**glpK – Glycerol kinase, Mycolicibacterium smegmatis [A0R729]**

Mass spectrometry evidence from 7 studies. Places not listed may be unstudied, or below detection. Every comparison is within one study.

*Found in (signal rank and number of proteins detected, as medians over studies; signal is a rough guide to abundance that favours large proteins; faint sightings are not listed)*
cultured cells; #20 of 3200 (6 studies, 1 to 460)

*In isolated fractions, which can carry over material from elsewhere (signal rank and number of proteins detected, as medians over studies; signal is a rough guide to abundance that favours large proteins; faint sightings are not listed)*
cultured cells, soluble fraction; #400 of 1600 (1 study)
cultured cells, ribosomes; #840 of 3100 (1 study)